**Aspergillus nuclease S(1) (VIT_01s0011g03670), Vitis vinifera**

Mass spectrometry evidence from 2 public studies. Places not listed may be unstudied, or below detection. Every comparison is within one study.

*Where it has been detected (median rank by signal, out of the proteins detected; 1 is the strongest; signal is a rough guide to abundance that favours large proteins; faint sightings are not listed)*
  leaf petiole (Vitis vinifera with Grapevine red blotch virus): no. 680 of 4000 (1 study)

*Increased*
  veraison vs pre-veraison — berry mesocarp of Niagara Rosada grapevine — quantified only in Veraison (n=3)
  post-veraison vs pre-veraison — berry mesocarp of Niagara Rosada grapevine — quantified only in Post-veraison (n=3)
  post-veraison vs veraison — berry mesocarp of Niagara Rosada grapevine — 12× (n=3)
  Grapevine red blotch virus infection vs non-infected — leaf petioles of field-grown Gamay grapevines — 19× (n=3)